# bud-31 (Protein BUD31 homolog), Caenorhabditis elegans

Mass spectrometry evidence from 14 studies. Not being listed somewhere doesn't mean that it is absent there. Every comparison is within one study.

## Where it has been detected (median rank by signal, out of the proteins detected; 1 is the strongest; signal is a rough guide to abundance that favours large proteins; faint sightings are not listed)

whole organism	no. 1700 of 5100 (3 studies, 1600 to 3200)
gonad	no. 1600 of 2500 (1 study)
whole body	no. 2600 of 5200 (5 studies, 2000 to 3200)
L4 larva	no. 3400 of 6000 (1 study)
whole animal	no. 3300 of 5000 (3 studies, 2600 to 3600)
young adult	no. 3400 of 5200 (2 studies, 3100 to 3700)